Uncharacterized protein (METTL3), Sus scrofa

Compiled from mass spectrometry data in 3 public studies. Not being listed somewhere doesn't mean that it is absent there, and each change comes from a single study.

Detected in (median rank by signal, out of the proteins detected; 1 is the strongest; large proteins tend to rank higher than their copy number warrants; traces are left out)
  granulosa cells	no. 2200 of 4300 (1 study)
  pancreatic ductal organoids	no. 3600 of 8300 (1 study)
  endometrium	no. 3500 of 5100 (1 study)